PF3D7_1450300, NADPH--cytochrome P450 reductase, putative, Plasmodium falciparum [Q8IKX3]

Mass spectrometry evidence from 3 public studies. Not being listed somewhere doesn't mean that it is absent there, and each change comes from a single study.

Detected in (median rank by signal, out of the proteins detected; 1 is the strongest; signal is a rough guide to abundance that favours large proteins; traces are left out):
- asexual blood stage (Plasmodium falciparum with Homo sapiens) — #2000 of 5900 (1 study)
- gametocytes — #1800 of 4300 (1 study)
- stage V gametocytes — #1500 of 2300 (1 study)
- cultured cells — #2300 of 4100 (1 study)